CELE_F54C9.9 Protein KRI1 homolog in Caenorhabditis elegans

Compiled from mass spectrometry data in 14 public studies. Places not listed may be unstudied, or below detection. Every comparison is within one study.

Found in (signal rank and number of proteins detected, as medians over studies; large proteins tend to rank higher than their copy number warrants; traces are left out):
• young adult — rank 1400 of 5400 (1 study)
• gonad — rank 960 of 2500 (1 study)
• whole animal — rank 2100 of 5000 (3 studies, 1900 to 3000)
• whole organism — rank 2400 of 4500 (5 studies, 2000 to 2700)
• whole body — rank 3200 of 5100 (2 studies, 3000 to 3400)

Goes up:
• whole adult Caenorhabditis elegans worms fed E. coli HT115 | ncl-1 RNAi vs control RNAi at adult day 2 | 1.6x (n=5)
• whole adult Caenorhabditis elegans worms fed E. coli HT115 | ncl-1 RNAi vs control RNAi at adult day 6 | 1.8x (n=5)
• whole adult Caenorhabditis elegans worms fed E. coli HT115 | ncl-1 RNAi vs control RNAi at adult day 12 | 1.8x (n=5)

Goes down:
• whole adult C. elegans worms | daf-2(e1370) vs wild type, both at day 15 of adulthood | quantified only in WT day 15 (n=4)

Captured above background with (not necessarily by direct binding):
• streptavidin pull-downs of biotinylated proteins from whole Caenorhabditis elegans animals | DAF-16::TurboID pull-down in daf-2(e1370) vs control line pull-down | 37x (n=3)

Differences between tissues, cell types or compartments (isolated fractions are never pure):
• Caenorhabditis elegans | gonad vs intestine, single-worm tissue | quantified only in gonad, 1 worm (n=6)